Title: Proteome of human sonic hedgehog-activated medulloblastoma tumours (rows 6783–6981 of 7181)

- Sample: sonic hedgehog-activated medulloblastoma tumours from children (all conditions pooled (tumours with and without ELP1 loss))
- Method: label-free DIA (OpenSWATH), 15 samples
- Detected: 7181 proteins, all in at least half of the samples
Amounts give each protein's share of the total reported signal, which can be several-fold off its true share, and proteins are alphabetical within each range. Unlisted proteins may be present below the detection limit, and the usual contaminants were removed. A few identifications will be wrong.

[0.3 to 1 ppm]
{"symbol": "ABCC4", "accession": "O15439", "protein": "ATP-binding cassette sub-family C member 4"}
{"symbol": "ACD", "accession": "Q96AP0", "protein": "Adrenocortical dysplasia protein homolog"}
{"symbol": "ACTR8", "accession": "Q9H981", "protein": "Actin-related protein 8"}
{"symbol": "ADIRF", "accession": "Q15847", "protein": "Adipogenesis regulatory factor"}
{"symbol": "AGFG2", "accession": "O95081", "protein": "Arf-GAP domain and FG repeat-containing protein 2"}
{"symbol": "ANKRD12", "accession": "Q6UB98", "protein": "Ankyrin repeat domain-containing protein 12"}
{"symbol": "AP4B1", "accession": "Q9Y6B7", "protein": "AP-4 complex subunit beta-1"}
{"symbol": "AP5B1", "accession": "Q2VPB7", "protein": "AP-5 complex subunit beta-1"}
{"symbol": "AP5M1", "accession": "Q9H0R1", "protein": "AP-5 complex subunit mu-1"}
{"symbol": "ARFGEF3", "accession": "Q5TH69", "protein": "Brefeldin A-inhibited guanine nucleotide-exchange protein 3"}
{"symbol": "ARG2", "accession": "P78540", "protein": "Arginase-2, mitochondrial"}
{"symbol": "ARHGAP39", "accession": "Q9C0H5", "protein": "Rho GTPase-activating protein 39"}
{"symbol": "ARL6", "accession": "Q9H0F7", "protein": "ADP-ribosylation factor-like protein 6"}
{"symbol": "ASAP3", "accession": "Q8TDY4", "protein": "Arf-GAP with SH3 domain, ANK repeat and PH domain-containing protein 3"}
{"symbol": "ASIC1", "accession": "P78348", "protein": "Acid-sensing ion channel 1"}
{"symbol": "ATG2A", "accession": "Q2TAZ0", "protein": "Autophagy-related protein 2 homolog A"}
{"symbol": "ATP7A", "accession": "Q04656", "protein": "Copper-transporting ATPase 1"}
{"symbol": "ATR", "accession": "Q13535", "protein": "Serine/threonine-protein kinase ATR"}
{"symbol": "C2CD2", "accession": "Q9Y426", "protein": "C2 domain-containing protein 2"}
{"symbol": "C9orf72", "accession": "Q96LT7", "protein": "Guanine nucleotide exchange factor C9orf72"}
{"symbol": "CASC3", "accession": "O15234", "protein": "Protein CASC3"}
{"symbol": "CBX6", "accession": "O95503", "protein": "Chromobox protein homolog 6"}
{"symbol": "CDCA2", "accession": "Q69YH5", "protein": "Cell division cycle-associated protein 2"}
{"symbol": "CDCA5", "accession": "Q96FF9", "protein": "Sororin"}
{"symbol": "CDH5", "accession": "P33151", "protein": "Cadherin-5"}
{"symbol": "CENPM", "accession": "Q9NSP4", "protein": "Centromere protein M"}
{"symbol": "CEP112", "accession": "Q8N8E3", "protein": "Centrosomal protein of 112 kDa"}
{"symbol": "CFHR2", "accession": "P36980", "protein": "Complement factor H-related protein 2"}
{"symbol": "CHL1", "accession": "O00533", "protein": "Neural cell adhesion molecule L1-like protein"}
{"symbol": "CHM", "accession": "P24386", "protein": "Rab proteins geranylgeranyltransferase component A 1"}
{"symbol": "CLCN3", "accession": "P51790", "protein": "H(+)/Cl(-) exchange transporter 3"}
{"symbol": "CNTN5", "accession": "O94779", "protein": "Contactin-5"}
{"symbol": "COCH", "accession": "O43405", "protein": "Cochlin"}
{"symbol": "COL11A1", "accession": "P12107", "protein": "Collagen alpha-1(XI) chain"}
{"symbol": "DCP2", "accession": "Q8IU60", "protein": "m7GpppN-mRNA hydrolase"}
{"symbol": "DENND4B", "accession": "O75064", "protein": "DENN domain-containing protein 4B"}
{"symbol": "DGKE", "accession": "P52429", "protein": "Diacylglycerol kinase epsilon"}
{"symbol": "DIS3L", "accession": "Q8TF46", "protein": "DIS3-like exonuclease 1"}
{"symbol": "DLGAP5", "accession": "Q15398", "protein": "Disks large-associated protein 5"}
{"symbol": "DMAC2L", "accession": "Q99766", "protein": "ATP synthase subunit s, mitochondrial"}
{"symbol": "DNAJB12", "accession": "Q9NXW2", "protein": "DnaJ homolog subfamily B member 12"}
{"symbol": "DOCK3", "accession": "Q8IZD9", "protein": "Dedicator of cytokinesis protein 3"}
{"symbol": "DPP8", "accession": "Q6V1X1", "protein": "Dipeptidyl peptidase 8"}
{"symbol": "DUS2", "accession": "Q9NX74", "protein": "tRNA-dihydrouridine(20) synthase [NAD(P)+]-like"}
{"symbol": "DYNC2LI1", "accession": "Q8TCX1", "protein": "Cytoplasmic dynein 2 light intermediate chain 1"}
{"symbol": "ERCC6L", "accession": "Q2NKX8", "protein": "DNA excision repair protein ERCC-6-like"}
{"symbol": "ERG28", "accession": "Q9UKR5", "protein": "Ergosterol biosynthetic protein 28 homolog"}
{"symbol": "ESCO2", "accession": "Q56NI9", "protein": "N-acetyltransferase ESCO2"}
{"symbol": "ETV3", "accession": "P41162", "protein": "ETS translocation variant 3"}
{"symbol": "F3", "accession": "P13726", "protein": "Tissue factor"}
{"symbol": "FAM193B", "accession": "Q96PV7", "protein": "Protein FAM193B"}
{"symbol": "FAM76A", "accession": "Q8TAV0", "protein": "Protein FAM76A"}
{"symbol": "FARP2", "accession": "O94887", "protein": "FERM, ARHGEF and pleckstrin domain-containing protein 2"}
{"symbol": "FBLIM1", "accession": "Q8WUP2", "protein": "Filamin-binding LIM protein 1"}
{"symbol": "FBXO6", "accession": "Q9NRD1", "protein": "F-box only protein 6"}
{"symbol": "FCHSD1", "accession": "Q86WN1", "protein": "F-BAR and double SH3 domains protein 1"}
{"symbol": "FGF1", "accession": "P05230", "protein": "Fibroblast growth factor 1"}
{"symbol": "FILIP1L", "accession": "Q4L180", "protein": "Filamin A-interacting protein 1-like"}
{"symbol": "FMN2", "accession": "Q9NZ56", "protein": "Formin-2"}
{"symbol": "FOXP4", "accession": "Q8IVH2", "protein": "Forkhead box protein P4"}
{"symbol": "FUCA2", "accession": "Q9BTY2", "protein": "Plasma alpha-L-fucosidase"}
{"symbol": "GAB2", "accession": "Q9UQC2", "protein": "GRB2-associated-binding protein 2"}
{"symbol": "GALC", "accession": "P54803", "protein": "Galactocerebrosidase"}
{"symbol": "GBP4", "accession": "Q96PP9", "protein": "Guanylate-binding protein 4"}
{"symbol": "GDE1", "accession": "Q9NZC3", "protein": "Glycerophosphodiester phosphodiesterase 1"}
{"symbol": "GNL3L", "accession": "Q9NVN8", "protein": "Guanine nucleotide-binding protein-like 3-like protein"}
{"symbol": "GPATCH4", "accession": "Q5T3I0", "protein": "G patch domain-containing protein 4"}
{"symbol": "GPCPD1", "accession": "Q9NPB8", "protein": "Glycerophosphocholine phosphodiesterase GPCPD1"}
{"symbol": "GPR180", "accession": "Q86V85", "protein": "Integral membrane protein GPR180"}
{"symbol": "GPRC5C", "accession": "Q9NQ84", "protein": "G-protein coupled receptor family C group 5 member C"}
{"symbol": "GTF3C6", "accession": "Q969F1", "protein": "General transcription factor 3C polypeptide 6"}
{"symbol": "HACL1", "accession": "Q9UJ83", "protein": "2-hydroxyacyl-CoA lyase 1"}
{"symbol": "HAUS1", "accession": "Q96CS2", "protein": "HAUS augmin-like complex subunit 1"}
{"symbol": "HAUS2", "accession": "Q9NVX0", "protein": "HAUS augmin-like complex subunit 2"}
{"symbol": "HEATR5A", "accession": "Q86XA9", "protein": "HEAT repeat-containing protein 5A"}
{"symbol": "HPS4", "accession": "Q9NQG7", "protein": "BLOC-3 complex member HPS4"}
{"symbol": "IBTK", "accession": "Q9P2D0", "protein": "Inhibitor of Bruton tyrosine kinase"}
{"symbol": "INTS15", "accession": "Q96N11", "protein": "Integrator complex subunit 15"}
{"symbol": "IRAK4", "accession": "Q9NWZ3", "protein": "Interleukin-1 receptor-associated kinase 4"}
{"symbol": "ITPKB", "accession": "P27987", "protein": "Inositol-trisphosphate 3-kinase B"}
{"symbol": "KANK3", "accession": "Q6NY19", "protein": "KN motif and ankyrin repeat domain-containing protein 3"}
{"symbol": "KAT5", "accession": "Q92993", "protein": "Histone acetyltransferase KAT5"}
{"symbol": "KBTBD2", "accession": "Q8IY47", "protein": "Kelch repeat and BTB domain-containing protein 2"}
{"symbol": "KCTD3", "accession": "Q9Y597", "protein": "BTB/POZ domain-containing protein KCTD3"}
{"symbol": "KIF18B", "accession": "Q86Y91", "protein": "Kinesin-like protein KIF18B"}
{"symbol": "KIF20A", "accession": "O95235", "protein": "Kinesin-like protein KIF20A"}
{"symbol": "KLHDC4", "accession": "Q8TBB5", "protein": "Kelch domain-containing protein 4"}
{"symbol": "KXD1", "accession": "Q9BQD3", "protein": "KxDL motif-containing protein 1"}
{"symbol": "LCP2", "accession": "Q13094", "protein": "Lymphocyte cytosolic protein 2"}
{"symbol": "LIN54", "accession": "Q6MZP7", "protein": "Protein lin-54 homolog"}
{"symbol": "LONRF2", "accession": "Q1L5Z9", "protein": "LON peptidase N-terminal domain and RING finger protein 2"}
{"symbol": "LPAR2", "accession": "Q9HBW0", "protein": "Lysophosphatidic acid receptor 2"}
{"symbol": "LRIF1", "accession": "Q5T3J3", "protein": "Ligand-dependent nuclear receptor-interacting factor 1"}
{"symbol": "LRRN1", "accession": "Q6UXK5", "protein": "Leucine-rich repeat neuronal protein 1"}
{"symbol": "MALSU1", "accession": "Q96EH3", "protein": "Mitochondrial assembly of ribosomal large subunit protein 1"}
{"symbol": "MAP4K2", "accession": "Q12851", "protein": "Mitogen-activated protein kinase kinase kinase kinase 2"}
{"symbol": "MAPKAPK3", "accession": "Q16644", "protein": "MAP kinase-activated protein kinase 3"}
{"symbol": "MBLAC1", "accession": "A4D2B0", "protein": "Metallo-beta-lactamase domain-containing protein 1"}
{"symbol": "MCEE", "accession": "Q96PE7", "protein": "Methylmalonyl-CoA epimerase, mitochondrial"}
{"symbol": "MED13", "accession": "Q9UHV7", "protein": "Mediator of RNA polymerase II transcription subunit 13"}
{"symbol": "MED13L", "accession": "Q71F56", "protein": "Mediator of RNA polymerase II transcription subunit 13-like"}
{"symbol": "MED22", "accession": "Q15528", "protein": "Mediator of RNA polymerase II transcription subunit 22"}
{"symbol": "MMP9", "accession": "P14780", "protein": "Matrix metalloproteinase-9"}
{"symbol": "MND1", "accession": "Q9BWT6", "protein": "Meiotic nuclear division protein 1 homolog"}
{"symbol": "MRPL14", "accession": "Q6P1L8", "protein": "Large ribosomal subunit protein uL14m"}
{"symbol": "MRPS11", "accession": "P82912", "protein": "Small ribosomal subunit protein uS11m"}
{"symbol": "MRPS15", "accession": "P82914", "protein": "Small ribosomal subunit protein uS15m"}
{"symbol": "MSL3", "accession": "Q8N5Y2", "protein": "MSL complex subunit 3"}
{"symbol": "MTFP1", "accession": "Q9UDX5", "protein": "Mitochondrial fission process protein 1"}
{"symbol": "MUL1", "accession": "Q969V5", "protein": "Mitochondrial ubiquitin ligase activator of NFKB 1"}
{"symbol": "MYCN", "accession": "P04198", "protein": "N-myc proto-oncogene protein"}
{"symbol": "MYO7A", "accession": "Q13402", "protein": "Unconventional myosin-VIIa"}
{"symbol": "MYO9A", "accession": "B2RTY4", "protein": "Unconventional myosin-IXa"}
{"symbol": "NAA16", "accession": "Q6N069", "protein": "N-alpha-acetyltransferase 16, NatA auxiliary subunit"}
{"symbol": "NDEL1", "accession": "Q9GZM8", "protein": "Nuclear distribution protein nudE-like 1"}
{"symbol": "NFAT5", "accession": "O94916", "protein": "Nuclear factor of activated T-cells 5"}
{"symbol": "OTUD5", "accession": "Q96G74", "protein": "OTU domain-containing protein 5"}
{"symbol": "P4HTM", "accession": "Q9NXG6", "protein": "Transmembrane prolyl 4-hydroxylase"}
{"symbol": "PALM3", "accession": "A6NDB9", "protein": "Paralemmin-3"}
{"symbol": "PANK1", "accession": "Q8TE04", "protein": "Pantothenate kinase 1"}
{"symbol": "PCDH1", "accession": "Q08174", "protein": "Protocadherin-1"}
{"symbol": "PDIA2", "accession": "Q13087", "protein": "Protein disulfide-isomerase A2"}
{"symbol": "PEX6", "accession": "Q13608", "protein": "Peroxisomal ATPase PEX6"}
{"symbol": "PFKFB2", "accession": "O60825", "protein": "6-phosphofructo-2-kinase/fructose-2,6-bisphosphatase 2"}
{"symbol": "PI4KAP2", "accession": "A4QPH2", "protein": "Putative phosphatidylinositol 4-kinase alpha-like protein P2"}
{"symbol": "PLA2G15", "accession": "Q8NCC3", "protein": "Lysosomal phospholipase A and acyltransferase"}
{"symbol": "PLEKHH3", "accession": "Q7Z736", "protein": "Pleckstrin homology domain-containing family H member 3"}
{"symbol": "PLXDC1", "accession": "Q8IUK5", "protein": "Plexin domain-containing protein 1"}
{"symbol": "PNMA2", "accession": "Q9UL42", "protein": "Paraneoplastic antigen Ma2"}
{"symbol": "POLE4", "accession": "Q9NR33", "protein": "DNA polymerase epsilon subunit 4"}
{"symbol": "POLR1H", "accession": "Q9P1U0", "protein": "DNA-directed RNA polymerase I subunit RPA12"}
{"symbol": "PPFIA2", "accession": "O75334", "protein": "Liprin-alpha-2"}
{"symbol": "PPP1R17", "accession": "O96001", "protein": "Protein phosphatase 1 regulatory subunit 17"}
{"symbol": "PPP1R35", "accession": "Q8TAP8", "protein": "Protein phosphatase 1 regulatory subunit 35"}
{"symbol": "PPP2R3A", "accession": "Q06190", "protein": "Serine/threonine-protein phosphatase 2A regulatory subunit B'' subunit alpha"}
{"symbol": "PRKD3", "accession": "O94806", "protein": "Serine/threonine-protein kinase D3"}
{"symbol": "PRKG1", "accession": "Q13976", "protein": "cGMP-dependent protein kinase 1"}
{"symbol": "PRMT7", "accession": "Q9NVM4", "protein": "Protein arginine N-methyltransferase 7"}
{"symbol": "PRMT9", "accession": "Q6P2P2", "protein": "Protein arginine N-methyltransferase 9"}
{"symbol": "PTOV1", "accession": "Q86YD1", "protein": "Prostate tumor-overexpressed gene 1 protein"}
{"symbol": "RBPMS", "accession": "Q93062", "protein": "RNA-binding protein with multiple splicing"}
{"symbol": "RCHY1", "accession": "Q96PM5", "protein": "RING finger and CHY zinc finger domain-containing protein 1"}
{"symbol": "RCSD1", "accession": "Q6JBY9", "protein": "CapZ-interacting protein"}
{"symbol": "RFX7", "accession": "Q2KHR2", "protein": "DNA-binding protein RFX7"}
{"symbol": "RGP1", "accession": "Q92546", "protein": "RAB6A-GEF complex partner protein 2"}
{"symbol": "RHBDD3", "accession": "Q9Y3P4", "protein": "Rhomboid domain-containing protein 3"}
{"symbol": "RPH3A", "accession": "Q9Y2J0", "protein": "Rabphilin-3A"}
{"symbol": "RSAD1", "accession": "Q9HA92", "protein": "Radical S-adenosyl methionine domain-containing protein 1, mitochondrial"}
{"symbol": "RUNDC3B", "accession": "Q96NL0", "protein": "RUN domain-containing protein 3B"}
{"symbol": "SCO1", "accession": "O75880", "protein": "Protein SCO1 homolog, mitochondrial"}
{"symbol": "SCYL3", "accession": "Q8IZE3", "protein": "Protein-associating with the carboxyl-terminal domain of ezrin"}
{"symbol": "SEC22A", "accession": "Q96IW7", "protein": "Vesicle-trafficking protein SEC22a"}
{"symbol": "SGSH", "accession": "P51688", "protein": "N-sulphoglucosamine sulphohydrolase"}
{"symbol": "SIPA1L3", "accession": "O60292", "protein": "Signal-induced proliferation-associated 1-like protein 3"}
{"symbol": "SKA3", "accession": "Q8IX90", "protein": "Spindle and kinetochore-associated protein 3"}
{"symbol": "SKI", "accession": "P12755", "protein": "Ski oncogene"}
{"symbol": "SLC39A14", "accession": "Q15043", "protein": "Metal cation symporter ZIP14"}
{"symbol": "SLFN5", "accession": "Q08AF3", "protein": "Schlafen family member 5"}
{"symbol": "SMAD3", "accession": "P84022", "protein": "Mothers against decapentaplegic homolog 3"}
{"symbol": "SNAPC2", "accession": "Q13487", "protein": "snRNA-activating protein complex subunit 2"}
{"symbol": "SNIP1", "accession": "Q8TAD8", "protein": "Smad nuclear-interacting protein 1"}
{"symbol": "SNX13", "accession": "Q9Y5W8", "protein": "Sorting nexin-13"}
{"symbol": "SOAT1", "accession": "P35610", "protein": "Sterol O-acyltransferase 1"}
{"symbol": "SORCS2", "accession": "Q96PQ0", "protein": "VPS10 domain-containing receptor SorCS2"}
{"symbol": "SPPL2A", "accession": "Q8TCT8", "protein": "Signal peptide peptidase-like 2A"}
{"symbol": "SRPX2", "accession": "O60687", "protein": "Sushi repeat-containing protein SRPX2"}
{"symbol": "SSH3", "accession": "Q8TE77", "protein": "Protein phosphatase Slingshot homolog 3"}
{"symbol": "SSNA1", "accession": "O43805", "protein": "Microtubule nucleation factor SSNA1"}
{"symbol": "STAT6", "accession": "P42226", "protein": "Signal transducer and activator of transcription 6"}
{"symbol": "STK33", "accession": "Q9BYT3", "protein": "Serine/threonine-protein kinase 33"}
{"symbol": "SYN2", "accession": "Q92777", "protein": "Synapsin-2"}
{"symbol": "SYNGR2", "accession": "O43760", "protein": "Synaptogyrin-2"}
{"symbol": "TADA2B", "accession": "Q86TJ2", "protein": "Transcriptional adapter 2-beta"}
{"symbol": "TANC1", "accession": "Q9C0D5", "protein": "Protein TANC1"}
{"symbol": "TASOR2", "accession": "Q5VWN6", "protein": "Protein TASOR 2"}
{"symbol": "TCTN3", "accession": "Q6NUS6", "protein": "Tectonic-3"}
{"symbol": "TFDP1", "accession": "Q14186", "protein": "Transcription factor Dp-1"}
{"symbol": "THBS4", "accession": "P35443", "protein": "Thrombospondin-4"}
{"symbol": "TMED3", "accession": "Q9Y3Q3", "protein": "Transmembrane emp24 domain-containing protein 3"}
{"symbol": "TMEM231", "accession": "Q9H6L2", "protein": "Transmembrane protein 231"}
{"symbol": "TMEM260", "accession": "Q9NX78", "protein": "Protein O-mannosyl-transferase TMEM260"}
{"symbol": "TMEM62", "accession": "Q0P6H9", "protein": "Transmembrane protein 62"}
{"symbol": "TRABD", "accession": "Q9H4I3", "protein": "TraB domain-containing protein"}
{"symbol": "TRAF3", "accession": "Q13114", "protein": "TNF receptor-associated factor 3"}
{"symbol": "TSPAN6", "accession": "O43657", "protein": "Tetraspanin-6"}
{"symbol": "TTBK1", "accession": "Q5TCY1", "protein": "Tau-tubulin kinase 1"}
{"symbol": "TTF2", "accession": "Q9UNY4", "protein": "Transcription termination factor 2"}
{"symbol": "UBR2", "accession": "Q8IWV8", "protein": "E3 ubiquitin-protein ligase UBR2"}
{"symbol": "USP40", "accession": "Q9NVE5", "protein": "Ubiquitin carboxyl-terminal hydrolase 40"}
{"symbol": "UTP23", "accession": "Q9BRU9", "protein": "rRNA-processing protein UTP23 homolog"}
{"symbol": "VLDLR", "accession": "P98155", "protein": "Very low-density lipoprotein receptor"}
{"symbol": "WHR1", "accession": "P49842", "protein": "Winged helix repair factor 1"}
{"symbol": "WWOX", "accession": "Q9NZC7", "protein": "WW domain-containing oxidoreductase"}
{"symbol": "ZC3H12C", "accession": "Q9C0D7", "protein": "Probable ribonuclease ZC3H12C"}
{"symbol": "ZFAND5", "accession": "O76080", "protein": "AN1-type zinc finger protein 5"}
{"symbol": "ZFY", "accession": "P08048", "protein": "Zinc finger Y-chromosomal protein"}
{"symbol": "ZNF592", "accession": "Q92610", "protein": "Zinc finger protein 592"}
{"symbol": "ZNF593", "accession": "O00488", "protein": "Zinc finger protein 593"}
{"symbol": "ZNF668", "accession": "Q96K58", "protein": "Zinc finger protein 668"}